Title: ZNF275, Zinc finger protein 275 in Homo sapiens

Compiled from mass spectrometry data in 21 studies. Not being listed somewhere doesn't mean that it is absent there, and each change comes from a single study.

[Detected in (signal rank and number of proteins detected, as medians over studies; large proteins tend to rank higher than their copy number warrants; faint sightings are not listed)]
• NCI-H929 cells	rank 3500 of 8500 (1 study)
• IMR-90 cells	rank 3800 of 7500 (1 study)
• KBM-7 cells	rank 4200 of 7500 (1 study)
• Flp-In T-REx 293 cells	rank 4400 of 8300 (1 study)
• cancer cell lines	rank 4200 of 7300 (1 study)
• HEK293 cells	rank 5300 of 8700 (1 study)
• T-REx-293 cells	rank 6000 of 8900 (1 study)

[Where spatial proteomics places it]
• nucleus	NCI-H1568 cells, NCI-H1975 cells, NCI-H2009 cells, NCI-H727 cells

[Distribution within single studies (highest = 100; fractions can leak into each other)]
• MCF7 cells 100, HCC1187 cells 96, BT-549 cells 68, LCC2 cells 67, down to SK-BR-3 cells 54
• MCF7 cells 100, CAL-51 cells 79, BT-20 cells 76, SUM149PT cells 69, down to T47D cells 38
• P12-ICHIKAWA cells 100, TALL-104 cells 96, CCRF-HSB-2 cells 83, COG-LL-332h cells 77, down to RPMI-8402 cells 31

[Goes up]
• primary B cells isolated from human peripheral blood and cultured; EBV infection (2 days) vs uninfected: 2.6-fold (n=3)
• primary B cells isolated from human peripheral blood and cultured; EBV infection (4 days) vs uninfected: 1.6-fold (n=3)
• primary B cells isolated from human peripheral blood and cultured; EBV infection (7 days) vs uninfected: 1.7-fold (n=3)
• primary B cells isolated from human peripheral blood and cultured; EBV infection (14 days) vs uninfected: 2-fold (n=3)
• primary B cells isolated from human peripheral blood and cultured; EBV infection (28 days) vs uninfected: 2.4-fold (n=3)
• human DLD-1 colorectal cancer cells; WEHI-092 (10 µM, 6 h) vs DMSO: 2.3-fold (n=5)
• human DLD-1 colorectal adenocarcinoma cells; WEHI-092 (6 h) vs DMSO: 2.3-fold (n=5)
• human HEK293T cells; MG132 vs DMSO in complete medium: 2-fold (n=4)
• human HEK293T cells; MLN4924 vs DMSO in complete medium: 2-fold (n=4)
• human HEK293T cells; MG132 vs DMSO in cysteine-free medium: 2.1-fold (n=4)
• human HEK293T cells; MLN4924 vs DMSO in cysteine-free medium: 2.2-fold (n=4)
• human HT-1080 fibrosarcoma cells; elesclomol with CuCl2 vs vehicle (DMSO): 1.6-fold (n=3)
• proliferative early-passage human IMR90 lung fibroblasts; DMAG-17 (3 days) vs untreated: 1.6-fold (n=3)
• human IMR90 lung fibroblasts; 8 uM Bortezomib (4 h) vs untreated, proliferative cells: 1.5-fold (n=4)
• human MCF7 breast cancer cells; long-term estrogen-deprived (LTED) vs parental, both serum-starved and unstimulated: 5.9-fold (n=3)
• human MCF7 breast cancer cells; tamoxifen-resistant (TAMR) vs parental, both serum-starved and unstimulated: 2.6-fold (n=3)

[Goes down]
• human HCT-116 colon cancer cells; CB039 (24 h) vs DMSO: quantified only in DMSO (n=4)
• human HCT116 cells with auxin-inducible degron-tagged UPF1; auxin-induced UPF1 depletion (18 h) vs DMSO: 1.8-fold (n=5)
• human HEK cells with inducible His-tagged SPG7; doxycycline-induced SPG7 E409Q vs uninduced (DMSO): 1.6-fold (n=5)
• human K562 chronic myeloid leukemia cells and their imatinib-resistant derivative ImR; imatinib-resistant ImR vs parental K562, both drug-free: 2.1-fold (n=4)
• human NCI-H1944 lung adenocarcinoma cells; IFN-γ (48 h) vs no IFN-γ, both with negative control siRNA: 1.4-fold (n=3)

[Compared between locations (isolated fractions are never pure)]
• human HEK293T cells expressing cleavable epitope-tagged REEP5; microsomes vs cell lysate: 2.8-fold higher (n=3)

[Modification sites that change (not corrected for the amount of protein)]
• K319 acetylation (Q9NSD4): human HAP1 cells; HDAC3 knockout with catalytically inactive HDAC3 vs wild type: 1.4-fold higher (n=3)
• S76 phosphorylation (Q9NSD4): human RPE-1 retinal pigment epithelial cells; DYRK1A(WT)-SFB overexpression vs parental: 3.6-fold higher (n=4)
• S76 phosphorylation (Q9NSD4): human RPE-1 retinal pigment epithelial cells; kinase-dead DYRK1A(K188R)-SFB vs wild-type DYRK1A-SFB overexpression: 4-fold lower (n=4)